Gallus gallus EPHX2 (AB hydrolase-1 domain-containing protein)

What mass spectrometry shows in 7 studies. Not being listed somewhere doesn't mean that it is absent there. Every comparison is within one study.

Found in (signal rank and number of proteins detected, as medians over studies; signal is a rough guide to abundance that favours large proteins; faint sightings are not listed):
  liver  #440 of 3300 (2 studies, 270 to 620)
  midbrain  #1100 of 5800 (1 study)
  chondrogenic micromass culture  #2300 of 5900 (1 study)
  brain  #2500 of 6300 (1 study)
  bursa of Fabricius (Gallus gallus with Reticuloendotheliosis virus)  #3800 of 5600 (1 study)

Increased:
  chondrogenic micromass cultures from chicken embryonic limb bud chondroprogenitor cells; day 15 vs day 1 of chondrogenic culture: 2.3x (n=3)
  chondrogenic micromass cultures from chicken embryonic limb bud chondroprogenitor cells; day 6 vs day 1 of chondrogenic culture: 2.1x (n=3)

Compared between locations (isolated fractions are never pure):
  Gallus gallus embryo cells; migrasomes (trypsin) vs cell body: 1.7x higher (n=2)